Title: secA1 (Protein translocase subunit SecA 1), Mycolicibacterium smegmatis

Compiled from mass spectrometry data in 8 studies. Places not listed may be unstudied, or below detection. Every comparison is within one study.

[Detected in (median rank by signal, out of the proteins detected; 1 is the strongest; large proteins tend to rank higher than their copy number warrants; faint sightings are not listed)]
cultured cells	rank 230 of 2800 (7 studies, 80 to 830)

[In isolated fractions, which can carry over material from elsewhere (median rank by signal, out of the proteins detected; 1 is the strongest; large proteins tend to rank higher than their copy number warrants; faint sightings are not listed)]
cultured cells, ribosomes	rank 240 of 3100 (1 study)
cultured cells, soluble fraction	rank 230 of 1600 (1 study)